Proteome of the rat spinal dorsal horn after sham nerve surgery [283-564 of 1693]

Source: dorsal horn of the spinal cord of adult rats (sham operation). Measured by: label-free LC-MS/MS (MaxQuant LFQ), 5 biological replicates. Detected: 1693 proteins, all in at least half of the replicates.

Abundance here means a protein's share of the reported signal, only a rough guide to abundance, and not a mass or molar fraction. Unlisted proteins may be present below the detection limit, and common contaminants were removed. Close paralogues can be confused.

{"rank": 283, "gene": "Sptbn4", "amount (%)": 0.047, "found_in": "5/5"}
{"rank": 284, "gene": "Cox7a2", "amount (%)": 0.046, "found_in": "5/5"}
{"rank": 285, "gene": "Clta", "amount (%)": 0.046, "found_in": "5/5"}
{"rank": 286, "gene": "Dnm1l", "amount (%)": 0.046, "found_in": "5/5"}
{"rank": 287, "gene": "Calr", "amount (%)": 0.046, "found_in": "5/5"}
{"rank": 288, "gene": "Ndufa13", "amount (%)": 0.046, "found_in": "5/5"}
{"rank": 289, "gene": "Gpd2", "amount (%)": 0.046, "found_in": "5/5"}
{"rank": 290, "gene": "Hint1", "amount (%)": 0.046, "found_in": "5/5"}
{"rank": 291, "gene": "Atp5me", "amount (%)": 0.046, "found_in": "5/5"}
{"rank": 292, "gene": "Ndufa8", "amount (%)": 0.045, "found_in": "5/5"}
{"rank": 293, "gene": "Ube2l3", "amount (%)": 0.045, "found_in": "5/5"}
{"rank": 294, "gene": "Stoml2", "amount (%)": 0.045, "found_in": "5/5"}
{"rank": 295, "gene": "Ppp3r1", "amount (%)": 0.045, "found_in": "5/5"}
{"rank": 296, "gene": "P56571", "amount (%)": 0.045, "found_in": "5/5"}
{"rank": 297, "gene": "Gdi2", "amount (%)": 0.045, "found_in": "5/5"}
{"rank": 298, "gene": "Cct6a", "amount (%)": 0.044, "found_in": "5/5"}
{"rank": 299, "gene": "Kcnab2", "amount (%)": 0.044, "found_in": "5/5"}
{"rank": 300, "gene": "Ap2m1", "amount (%)": 0.044, "found_in": "5/5"}
{"rank": 301, "gene": "Ahsa1", "amount (%)": 0.044, "found_in": "5/5"}
{"rank": 302, "gene": "Ncdn", "amount (%)": 0.044, "found_in": "5/5"}
{"rank": 303, "gene": "Amph", "amount (%)": 0.044, "found_in": "5/5"}
{"rank": 304, "gene": "Rac1", "amount (%)": 0.044, "found_in": "5/5"}
{"rank": 305, "gene": "Ndufs2", "amount (%)": 0.044, "found_in": "5/5"}
{"rank": 306, "gene": "Slc12a2", "amount (%)": 0.044, "found_in": "5/5"}
{"rank": 307, "gene": "Pgm1", "amount (%)": 0.043, "found_in": "5/5"}
{"rank": 308, "gene": "Me1", "amount (%)": 0.043, "found_in": "5/5"}
{"rank": 309, "gene": "Tpm3", "amount (%)": 0.043, "found_in": "5/5"}
{"rank": 310, "gene": "Bcas1", "amount (%)": 0.043, "found_in": "5/5"}
{"rank": 311, "gene": "Lgals1", "amount (%)": 0.043, "found_in": "5/5"}
{"rank": 312, "gene": "Gad2", "amount (%)": 0.042, "found_in": "5/5"}
{"rank": 313, "gene": "Mapt", "amount (%)": 0.042, "found_in": "5/5"}
{"rank": 314, "gene": "Atp5mg", "amount (%)": 0.042, "found_in": "5/5"}
{"rank": 315, "gene": "Cct3", "amount (%)": 0.042, "found_in": "5/5"}
{"rank": 316, "gene": "Pygm", "amount (%)": 0.042, "found_in": "5/5"}
{"rank": 317, "gene": "Fis1", "amount (%)": 0.041, "found_in": "5/5"}
{"rank": 318, "gene": "Cplx1", "amount (%)": 0.041, "found_in": "5/5"}
{"rank": 319, "gene": "Atp6v1c1", "amount (%)": 0.041, "found_in": "5/5"}
{"rank": 320, "gene": "Map4", "amount (%)": 0.041, "found_in": "5/5"}
{"rank": 321, "gene": "Cacybp", "amount (%)": 0.041, "found_in": "5/5"}
{"rank": 322, "gene": "Ndufs6", "amount (%)": 0.04, "found_in": "5/5"}
{"rank": 323, "gene": "Ldha", "amount (%)": 0.04, "found_in": "5/5"}
{"rank": 324, "gene": "Ap2b1", "amount (%)": 0.04, "found_in": "5/5"}
{"rank": 325, "gene": "Enpp6", "amount (%)": 0.04, "found_in": "5/5"}
{"rank": 326, "gene": "Cand1", "amount (%)": 0.04, "found_in": "5/5"}
{"rank": 327, "gene": "Gnaq", "amount (%)": 0.04, "found_in": "5/5"}
{"rank": 328, "gene": "Gstm7", "amount (%)": 0.04, "found_in": "5/5"}
{"rank": 329, "gene": "Psat1", "amount (%)": 0.039, "found_in": "5/5"}
{"rank": 330, "gene": "Hspa5", "amount (%)": 0.039, "found_in": "5/5"}
{"rank": 331, "gene": "Hspa4", "amount (%)": 0.039, "found_in": "5/5"}
{"rank": 332, "gene": "Slc25a25", "amount (%)": 0.039, "found_in": "5/5"}
{"rank": 333, "gene": "Rtn1", "amount (%)": 0.039, "found_in": "5/5"}
{"rank": 334, "gene": "Gpm6a", "amount (%)": 0.039, "found_in": "5/5"}
{"rank": 335, "gene": "Kcnj10", "amount (%)": 0.039, "found_in": "5/5"}
{"rank": 336, "gene": "Ca14", "amount (%)": 0.039, "found_in": "5/5"}
{"rank": 337, "gene": "Pcsk1n", "amount (%)": 0.039, "found_in": "5/5"}
{"rank": 338, "gene": "Acly", "amount (%)": 0.039, "found_in": "5/5"}
{"rank": 339, "gene": "Ndufa2", "amount (%)": 0.039, "found_in": "5/5"}
{"rank": 340, "gene": "Septin2", "amount (%)": 0.039, "found_in": "5/5"}
{"rank": 341, "gene": "Vdac3", "amount (%)": 0.039, "found_in": "5/5"}
{"rank": 342, "gene": "Itih3", "amount (%)": 0.038, "found_in": "5/5"}
{"rank": 343, "gene": "Tpt1", "amount (%)": 0.038, "found_in": "5/5"}
{"rank": 344, "gene": "Rab2a", "amount (%)": 0.038, "found_in": "5/5"}
{"rank": 345, "gene": "Sfxn3", "amount (%)": 0.038, "found_in": "5/5"}
{"rank": 346, "gene": "Prph", "amount (%)": 0.038, "found_in": "5/5"}
{"rank": 347, "gene": "Slc12a5", "amount (%)": 0.037, "found_in": "5/5"}
{"rank": 348, "gene": "Hspa12a", "amount (%)": 0.037, "found_in": "5/5"}
{"rank": 349, "gene": "Cotl1", "amount (%)": 0.037, "found_in": "5/5"}
{"rank": 350, "gene": "Aars1", "amount (%)": 0.037, "found_in": "5/5"}
{"rank": 351, "gene": "Prdx3", "amount (%)": 0.037, "found_in": "5/5"}
{"rank": 352, "gene": "Idh2", "amount (%)": 0.037, "found_in": "5/5"}
{"rank": 353, "gene": "Ndufs7", "amount (%)": 0.037, "found_in": "5/5"}
{"rank": 354, "gene": "Usp5", "amount (%)": 0.036, "found_in": "5/5"}
{"rank": 355, "gene": "Ctsd", "amount (%)": 0.036, "found_in": "5/5"}
{"rank": 356, "gene": "Hepacam", "amount (%)": 0.036, "found_in": "5/5"}
{"rank": 357, "gene": "Dpysl3", "amount (%)": 0.036, "found_in": "5/5"}
{"rank": 358, "gene": "Rhoa", "amount (%)": 0.036, "found_in": "5/5"}
{"rank": 359, "gene": "Rab14", "amount (%)": 0.036, "found_in": "5/5"}
{"rank": 360, "gene": "Septin11", "amount (%)": 0.036, "found_in": "5/5"}
{"rank": 361, "gene": "Aldh5a1", "amount (%)": 0.036, "found_in": "5/5"}
{"rank": 362, "gene": "Stip1", "amount (%)": 0.036, "found_in": "5/5"}
{"rank": 363, "gene": "Tmod2", "amount (%)": 0.036, "found_in": "5/5"}
{"rank": 364, "gene": "Ca2", "amount (%)": 0.035, "found_in": "5/5"}
{"rank": 365, "gene": "Bcan", "amount (%)": 0.035, "found_in": "5/5"}
{"rank": 366, "gene": "Fbxo2", "amount (%)": 0.035, "found_in": "5/5"}
{"rank": 367, "gene": "Wars1", "amount (%)": 0.035, "found_in": "5/5"}
{"rank": 368, "gene": "Clic4", "amount (%)": 0.035, "found_in": "5/5"}
{"rank": 369, "gene": "Otub1", "amount (%)": 0.034, "found_in": "5/5"}
{"rank": 370, "gene": "Rph3a", "amount (%)": 0.034, "found_in": "5/5"}
{"rank": 371, "gene": "Aqp4", "amount (%)": 0.034, "found_in": "5/5"}
{"rank": 372, "gene": "Scg2", "amount (%)": 0.034, "found_in": "5/5"}
{"rank": 373, "gene": "Rab1b", "amount (%)": 0.034, "found_in": "3/5"}
{"rank": 374, "gene": "Psmd1", "amount (%)": 0.034, "found_in": "5/5"}
{"rank": 375, "gene": "Myh10", "amount (%)": 0.034, "found_in": "5/5"}
{"rank": 376, "gene": "Vamp1", "amount (%)": 0.034, "found_in": "5/5"}
{"rank": 377, "gene": "Nipsnap1", "amount (%)": 0.034, "found_in": "5/5"}
{"rank": 378, "gene": "Reep5", "amount (%)": 0.034, "found_in": "5/5"}
{"rank": 379, "gene": "Rab1A", "amount (%)": 0.034, "found_in": "5/5"}
{"rank": 380, "gene": "Auh", "amount (%)": 0.033, "found_in": "5/5"}
{"rank": 381, "gene": "Acot7", "amount (%)": 0.033, "found_in": "5/5"}
{"rank": 382, "gene": "Gja1", "amount (%)": 0.033, "found_in": "5/5"}
{"rank": 383, "gene": "Gng12", "amount (%)": 0.033, "found_in": "5/5"}
{"rank": 384, "gene": "Tom1l2", "amount (%)": 0.033, "found_in": "5/5"}
{"rank": 385, "gene": "Psmc6", "amount (%)": 0.033, "found_in": "5/5"}
{"rank": 386, "gene": "Opa1", "amount (%)": 0.033, "found_in": "5/5"}
{"rank": 387, "gene": "Add1", "amount (%)": 0.032, "found_in": "5/5"}
{"rank": 388, "gene": "Slc6a5", "amount (%)": 0.032, "found_in": "5/5"}
{"rank": 389, "gene": "Slc3a2", "amount (%)": 0.032, "found_in": "5/5"}
{"rank": 390, "gene": "Cldn11", "amount (%)": 0.032, "found_in": "4/5"}
{"rank": 391, "gene": "Letm1", "amount (%)": 0.031, "found_in": "5/5"}
{"rank": 392, "gene": "Crmp1", "amount (%)": 0.031, "found_in": "5/5"}
{"rank": 393, "gene": "Cisd1", "amount (%)": 0.031, "found_in": "5/5"}
{"rank": 394, "gene": "Wdr7", "amount (%)": 0.031, "found_in": "5/5"}
{"rank": 395, "gene": "Slc6a1", "amount (%)": 0.031, "found_in": "5/5"}
{"rank": 396, "gene": "Hpca", "amount (%)": 0.031, "found_in": "5/5"}
{"rank": 397, "gene": "Tomm70", "amount (%)": 0.031, "found_in": "5/5"}
{"rank": 398, "gene": "Rps28", "amount (%)": 0.031, "found_in": "4/5"}
{"rank": 399, "gene": "Hadhb", "amount (%)": 0.03, "found_in": "5/5"}
{"rank": 400, "gene": "Kpnb1", "amount (%)": 0.03, "found_in": "5/5"}
{"rank": 401, "gene": "Akr1b1", "amount (%)": 0.03, "found_in": "5/5"}
{"rank": 402, "gene": "Pip4k2a", "amount (%)": 0.03, "found_in": "5/5"}
{"rank": 403, "gene": "Ahcy", "amount (%)": 0.03, "found_in": "5/5"}
{"rank": 404, "gene": "Epb41l2", "amount (%)": 0.03, "found_in": "5/5"}
{"rank": 405, "gene": "Cfl2", "amount (%)": 0.03, "found_in": "5/5"}
{"rank": 406, "gene": "Pin1", "amount (%)": 0.03, "found_in": "5/5"}
{"rank": 407, "gene": "Septin8", "amount (%)": 0.029, "found_in": "5/5"}
{"rank": 408, "gene": "Acsl6", "amount (%)": 0.029, "found_in": "5/5"}
{"rank": 409, "gene": "Ppa1", "amount (%)": 0.029, "found_in": "5/5"}
{"rank": 410, "gene": "Cct4", "amount (%)": 0.029, "found_in": "5/5"}
{"rank": 411, "gene": "Psmb6", "amount (%)": 0.029, "found_in": "5/5"}
{"rank": 412, "gene": "LOC683884", "amount (%)": 0.029, "found_in": "5/5"}
{"rank": 413, "gene": "Ppp1ca", "amount (%)": 0.029, "found_in": "5/5"}
{"rank": 414, "gene": "Atp2b1", "amount (%)": 0.029, "found_in": "5/5"}
{"rank": 415, "gene": "Fahd2a", "amount (%)": 0.029, "found_in": "5/5"}
{"rank": 416, "gene": "Scrn1", "amount (%)": 0.029, "found_in": "5/5"}
{"rank": 417, "gene": "Eef1b2", "amount (%)": 0.028, "found_in": "5/5"}
{"rank": 418, "gene": "Slc25a1", "amount (%)": 0.028, "found_in": "5/5"}
{"rank": 419, "gene": "Nptn", "amount (%)": 0.028, "found_in": "5/5"}
{"rank": 420, "gene": "Mapre3", "amount (%)": 0.028, "found_in": "5/5"}
{"rank": 421, "gene": "Gsta3", "amount (%)": 0.028, "found_in": "5/5"}
{"rank": 422, "gene": "Fscn1", "amount (%)": 0.028, "found_in": "5/5"}
{"rank": 423, "gene": "Tcp1", "amount (%)": 0.028, "found_in": "5/5"}
{"rank": 424, "gene": "Vapb", "amount (%)": 0.028, "found_in": "5/5"}
{"rank": 425, "gene": "Hsp90b1", "amount (%)": 0.028, "found_in": "5/5"}
{"rank": 426, "gene": "Rtn4", "amount (%)": 0.028, "found_in": "5/5"}
{"rank": 427, "gene": "Ndufb4", "amount (%)": 0.027, "found_in": "5/5"}
{"rank": 428, "gene": "Vat1l", "amount (%)": 0.027, "found_in": "5/5"}
{"rank": 429, "gene": "Akr1a1", "amount (%)": 0.027, "found_in": "5/5"}
{"rank": 430, "gene": "Slc25a11", "amount (%)": 0.027, "found_in": "5/5"}
{"rank": 431, "gene": "Pea15", "amount (%)": 0.027, "found_in": "5/5"}
{"rank": 432, "gene": "Fabp7", "amount (%)": 0.027, "found_in": "5/5"}
{"rank": 433, "gene": "Nfasc", "amount (%)": 0.027, "found_in": "5/5"}
{"rank": 434, "gene": "Aldh2", "amount (%)": 0.027, "found_in": "5/5"}
{"rank": 435, "gene": "Ran/Rasl2-9", "amount (%)": 0.027, "found_in": "5/5"}
{"rank": 436, "gene": "Hapln1", "amount (%)": 0.027, "found_in": "5/5"}
{"rank": 437, "gene": "Phgdh", "amount (%)": 0.027, "found_in": "5/5"}
{"rank": 438, "gene": "Csnk2a1", "amount (%)": 0.027, "found_in": "5/5"}
{"rank": 439, "gene": "Rplp2", "amount (%)": 0.027, "found_in": "5/5"}
{"rank": 440, "gene": "Ppp2ca", "amount (%)": 0.026, "found_in": "5/5"}
{"rank": 441, "gene": "Lgi3", "amount (%)": 0.026, "found_in": "5/5"}
{"rank": 442, "gene": "Map2k1", "amount (%)": 0.026, "found_in": "5/5"}
{"rank": 443, "gene": "Hsd17b10", "amount (%)": 0.026, "found_in": "5/5"}
{"rank": 444, "gene": "Txn", "amount (%)": 0.026, "found_in": "5/5"}
{"rank": 445, "gene": "Sars1", "amount (%)": 0.026, "found_in": "5/5"}
{"rank": 446, "gene": "Prrt2", "amount (%)": 0.026, "found_in": "5/5"}
{"rank": 447, "gene": "Hibadh", "amount (%)": 0.026, "found_in": "5/5"}
{"rank": 448, "gene": "Suclg1", "amount (%)": 0.026, "found_in": "5/5"}
{"rank": 449, "gene": "C1qbp", "amount (%)": 0.026, "found_in": "5/5"}
{"rank": 450, "gene": "Septin5", "amount (%)": 0.026, "found_in": "5/5"}
{"rank": 451, "gene": "Hadh", "amount (%)": 0.026, "found_in": "5/5"}
{"rank": 452, "gene": "Lrpprc", "amount (%)": 0.026, "found_in": "5/5"}
{"rank": 453, "gene": "Tpd52l2", "amount (%)": 0.026, "found_in": "5/5"}
{"rank": 454, "gene": "Gphn", "amount (%)": 0.025, "found_in": "5/5"}
{"rank": 455, "gene": "Acsbg1", "amount (%)": 0.025, "found_in": "5/5"}
{"rank": 456, "gene": "H4c2", "amount (%)": 0.025, "found_in": "5/5"}
{"rank": 457, "gene": "Ndufb8", "amount (%)": 0.025, "found_in": "5/5"}
{"rank": 458, "gene": "Rab11b/Rab11a", "amount (%)": 0.025, "found_in": "5/5"}
{"rank": 459, "gene": "Vapa", "amount (%)": 0.025, "found_in": "5/5"}
{"rank": 460, "gene": "Dctn1", "amount (%)": 0.025, "found_in": "5/5"}
{"rank": 461, "gene": "Myo5a", "amount (%)": 0.025, "found_in": "5/5"}
{"rank": 462, "gene": "Uba1", "amount (%)": 0.025, "found_in": "5/5"}
{"rank": 463, "gene": "Dnaja2", "amount (%)": 0.025, "found_in": "5/5"}
{"rank": 464, "gene": "Rala", "amount (%)": 0.024, "found_in": "5/5"}
{"rank": 465, "gene": "H3-3b", "amount (%)": 0.024, "found_in": "5/5"}
{"rank": 466, "gene": "Sh3glb2", "amount (%)": 0.024, "found_in": "5/5"}
{"rank": 467, "gene": "Impact", "amount (%)": 0.024, "found_in": "5/5"}
{"rank": 468, "gene": "Pnp", "amount (%)": 0.024, "found_in": "5/5"}
{"rank": 469, "gene": "Ank2", "amount (%)": 0.024, "found_in": "5/5"}
{"rank": 470, "gene": "Eef1g", "amount (%)": 0.024, "found_in": "5/5"}
{"rank": 471, "gene": "Nudt2", "amount (%)": 0.024, "found_in": "5/5"}
{"rank": 472, "gene": "A0A140TAA1", "amount (%)": 0.024, "found_in": "5/5"}
{"rank": 473, "gene": "Map2k4", "amount (%)": 0.024, "found_in": "5/5"}
{"rank": 474, "gene": "Calca", "amount (%)": 0.024, "found_in": "5/5"}
{"rank": 475, "gene": "Scp2", "amount (%)": 0.024, "found_in": "5/5"}
{"rank": 476, "gene": "Slc25a22", "amount (%)": 0.024, "found_in": "5/5"}
{"rank": 477, "gene": "Eprs1", "amount (%)": 0.024, "found_in": "5/5"}
{"rank": 478, "gene": "Abracl", "amount (%)": 0.024, "found_in": "5/5"}
{"rank": 479, "gene": "Atp2b3", "amount (%)": 0.024, "found_in": "5/5"}
{"rank": 480, "gene": "Pck2", "amount (%)": 0.024, "found_in": "5/5"}
{"rank": 481, "gene": "Atp6v0d1", "amount (%)": 0.024, "found_in": "5/5"}
{"rank": 482, "gene": "Cd59", "amount (%)": 0.024, "found_in": "5/5"}
{"rank": 483, "gene": "Ube2n", "amount (%)": 0.023, "found_in": "5/5"}
{"rank": 484, "gene": "Capza2", "amount (%)": 0.023, "found_in": "5/5"}
{"rank": 485, "gene": "Ndufs5", "amount (%)": 0.023, "found_in": "5/5"}
{"rank": 486, "gene": "St13", "amount (%)": 0.023, "found_in": "5/5"}
{"rank": 487, "gene": "Lap3", "amount (%)": 0.023, "found_in": "5/5"}
{"rank": 488, "gene": "Tollip", "amount (%)": 0.023, "found_in": "5/5"}
{"rank": 489, "gene": "Rab5c", "amount (%)": 0.023, "found_in": "5/5"}
{"rank": 490, "gene": "Eif5a", "amount (%)": 0.023, "found_in": "5/5"}
{"rank": 491, "gene": "Rlbp1", "amount (%)": 0.023, "found_in": "5/5"}
{"rank": 492, "gene": "Gpm6b", "amount (%)": 0.023, "found_in": "3/5"}
{"rank": 493, "gene": "Gad1", "amount (%)": 0.023, "found_in": "4/5"}
{"rank": 494, "gene": "Cadps", "amount (%)": 0.023, "found_in": "5/5"}
{"rank": 495, "gene": "Rhog", "amount (%)": 0.023, "found_in": "5/5"}
{"rank": 496, "gene": "Comtd1", "amount (%)": 0.023, "found_in": "5/5"}
{"rank": 497, "gene": "Negr1", "amount (%)": 0.023, "found_in": "5/5"}
{"rank": 498, "gene": "Cplx2", "amount (%)": 0.022, "found_in": "5/5"}
{"rank": 499, "gene": "Echs1", "amount (%)": 0.022, "found_in": "5/5"}
{"rank": 500, "gene": "Cox7a2l", "amount (%)": 0.022, "found_in": "5/5"}
{"rank": 501, "gene": "Adam23", "amount (%)": 0.022, "found_in": "5/5"}
{"rank": 502, "gene": "Kcna2", "amount (%)": 0.022, "found_in": "5/5"}
{"rank": 503, "gene": "Mtch2", "amount (%)": 0.022, "found_in": "5/5"}
{"rank": 504, "gene": "Vat1", "amount (%)": 0.022, "found_in": "5/5"}
{"rank": 505, "gene": "Hsph1", "amount (%)": 0.022, "found_in": "5/5"}
{"rank": 506, "gene": "Rplp1", "amount (%)": 0.022, "found_in": "3/5"}
{"rank": 507, "gene": "Map1lc3b", "amount (%)": 0.022, "found_in": "5/5"}
{"rank": 508, "gene": "Slc2a3", "amount (%)": 0.022, "found_in": "5/5"}
{"rank": 509, "gene": "Ndufs4", "amount (%)": 0.022, "found_in": "5/5"}
{"rank": 510, "gene": "Mtx2", "amount (%)": 0.022, "found_in": "5/5"}
{"rank": 511, "gene": "Hnrnpd", "amount (%)": 0.022, "found_in": "5/5"}
{"rank": 512, "gene": "Eef1d", "amount (%)": 0.021, "found_in": "5/5"}
{"rank": 513, "gene": "Cadm3", "amount (%)": 0.021, "found_in": "5/5"}
{"rank": 514, "gene": "G3bp2", "amount (%)": 0.021, "found_in": "5/5"}
{"rank": 515, "gene": "Acadl", "amount (%)": 0.021, "found_in": "5/5"}
{"rank": 516, "gene": "Mapk1", "amount (%)": 0.021, "found_in": "5/5"}
{"rank": 517, "gene": "Dctn2", "amount (%)": 0.021, "found_in": "5/5"}
{"rank": 518, "gene": "Ppp1r14a", "amount (%)": 0.021, "found_in": "3/5"}
{"rank": 519, "gene": "Xpo1", "amount (%)": 0.021, "found_in": "3/5"}
{"rank": 520, "gene": "Gls", "amount (%)": 0.021, "found_in": "5/5"}
{"rank": 521, "gene": "Sacm1l", "amount (%)": 0.021, "found_in": "5/5"}
{"rank": 522, "gene": "Psmc4", "amount (%)": 0.021, "found_in": "5/5"}
{"rank": 523, "gene": "Ndufa12", "amount (%)": 0.021, "found_in": "5/5"}
{"rank": 524, "gene": "Vcl", "amount (%)": 0.021, "found_in": "5/5"}
{"rank": 525, "gene": "Prkcb", "amount (%)": 0.021, "found_in": "5/5"}
{"rank": 526, "gene": "Nipsnap2", "amount (%)": 0.02, "found_in": "5/5"}
{"rank": 527, "gene": "Gnai2", "amount (%)": 0.02, "found_in": "5/5"}
{"rank": 528, "gene": "Rpsa", "amount (%)": 0.02, "found_in": "5/5"}
{"rank": 529, "gene": "Myl12b", "amount (%)": 0.02, "found_in": "5/5"}
{"rank": 530, "gene": "Hprt1", "amount (%)": 0.02, "found_in": "5/5"}
{"rank": 531, "gene": "Dynlrb1", "amount (%)": 0.02, "found_in": "5/5"}
{"rank": 532, "gene": "Cct8", "amount (%)": 0.02, "found_in": "5/5"}
{"rank": 533, "gene": "Nedd8", "amount (%)": 0.02, "found_in": "5/5"}
{"rank": 534, "gene": "Acan", "amount (%)": 0.02, "found_in": "5/5"}
{"rank": 535, "gene": "Rad23b", "amount (%)": 0.02, "found_in": "4/5"}
{"rank": 536, "gene": "Psma2", "amount (%)": 0.02, "found_in": "5/5"}
{"rank": 537, "gene": "Samm50", "amount (%)": 0.02, "found_in": "5/5"}
{"rank": 538, "gene": "Ogdhl", "amount (%)": 0.02, "found_in": "5/5"}
{"rank": 539, "gene": "Rab7a", "amount (%)": 0.02, "found_in": "5/5"}
{"rank": 540, "gene": "Sncg", "amount (%)": 0.02, "found_in": "5/5"}
{"rank": 541, "gene": "Uqcr10", "amount (%)": 0.02, "found_in": "5/5"}
{"rank": 542, "gene": "Epb41l1", "amount (%)": 0.02, "found_in": "5/5"}
{"rank": 543, "gene": "Cap1", "amount (%)": 0.02, "found_in": "5/5"}
{"rank": 544, "gene": "Esd", "amount (%)": 0.019, "found_in": "5/5"}
{"rank": 545, "gene": "Canx", "amount (%)": 0.019, "found_in": "5/5"}
{"rank": 546, "gene": "Hnrnpa3", "amount (%)": 0.019, "found_in": "5/5"}
{"rank": 547, "gene": "Septin3", "amount (%)": 0.019, "found_in": "5/5"}
{"rank": 548, "gene": "Syngr3", "amount (%)": 0.019, "found_in": "3/5"}
{"rank": 549, "gene": "Adam22", "amount (%)": 0.019, "found_in": "5/5"}
{"rank": 550, "gene": "Rab3c", "amount (%)": 0.019, "found_in": "5/5"}
{"rank": 551, "gene": "Ppt1", "amount (%)": 0.019, "found_in": "5/5"}
{"rank": 552, "gene": "Ncan", "amount (%)": 0.019, "found_in": "5/5"}
{"rank": 553, "gene": "Csrp1", "amount (%)": 0.019, "found_in": "5/5"}
{"rank": 554, "gene": "Hyou1", "amount (%)": 0.019, "found_in": "5/5"}
{"rank": 555, "gene": "Rars1", "amount (%)": 0.019, "found_in": "4/5"}
{"rank": 556, "gene": "Sh3bgrl3", "amount (%)": 0.019, "found_in": "5/5"}
{"rank": 557, "gene": "Gng2", "amount (%)": 0.019, "found_in": "5/5"}
{"rank": 558, "gene": "Prepl", "amount (%)": 0.019, "found_in": "5/5"}
{"rank": 559, "gene": "Hnrnph2", "amount (%)": 0.019, "found_in": "5/5"}
{"rank": 560, "gene": "Capn2", "amount (%)": 0.019, "found_in": "5/5"}
{"rank": 561, "gene": "Npm1", "amount (%)": 0.019, "found_in": "5/5"}
{"rank": 562, "gene": "Prkar2a", "amount (%)": 0.019, "found_in": "5/5"}
{"rank": 563, "gene": "Gars1", "amount (%)": 0.019, "found_in": "5/5"}
{"rank": 564, "gene": "Scamp1", "amount (%)": 0.019, "found_in": "5/5"}